Streptomyces coelicolor SCO4754 – Transcriptional regulator

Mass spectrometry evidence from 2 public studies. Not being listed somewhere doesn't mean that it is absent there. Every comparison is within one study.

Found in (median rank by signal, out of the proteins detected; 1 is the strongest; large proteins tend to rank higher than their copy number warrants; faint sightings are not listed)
* cultured cells	no. 1400 of 2000 (1 study)

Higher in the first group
* strain 2H1I vs wild type — Streptomyces coelicolor colonies grown on SFM agar — 16-fold (n=3)
* strain 8H1B vs wild type — Streptomyces coelicolor colonies grown on SFM agar — 2.5-fold (n=3)
* strain 9H1A vs wild type — Streptomyces coelicolor colonies grown on SFM agar — 11-fold (n=3)
* strain 9H1B vs wild type — Streptomyces coelicolor colonies grown on SFM agar — 3.4-fold (n=3)